ARP6 – Actin-like protein ARP6 in Saccharomyces cerevisiae

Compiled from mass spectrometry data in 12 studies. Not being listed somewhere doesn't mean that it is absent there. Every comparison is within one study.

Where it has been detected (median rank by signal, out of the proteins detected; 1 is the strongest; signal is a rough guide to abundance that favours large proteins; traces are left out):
* cultured cells [no. 2400 of 3900 (8 studies, middle half 2200 to 2600)]

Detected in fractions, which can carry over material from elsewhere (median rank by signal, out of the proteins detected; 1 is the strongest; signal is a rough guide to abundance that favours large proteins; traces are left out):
* cultured cells, chromatin [no. 760 of 4300 (2 studies, 700 to 820)]

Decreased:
* Zeocin vs untreated, in wild-type cells, in chromatin fraction of alpha-factor G1-arrested Saccharomyces cerevisiae cells: 2.5-fold (n=3)
* pho81 deletion vs wild type, both under phosphate starvation, in Saccharomyces cerevisiae W303-derived yeast cells: 1.5-fold (n=3)

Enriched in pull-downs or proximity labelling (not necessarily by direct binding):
* Tom6 wild-type trap-peptide pull-down vs cysteine-blocked control beads, in pull-downs with peptide-coupled SulfoLink beads from cytosolic fractions of Saccharomyces cerevisiae grown on glycerol medium: quantified only in Tom6 wt peptide (n=3)
* Tom6 Pfa trap-peptide pull-down vs cysteine-blocked control beads, in pull-downs with peptide-coupled SulfoLink beads from cytosolic fractions of Saccharomyces cerevisiae grown on glycerol medium: quantified only in Tom6 Pfa peptide (n=3)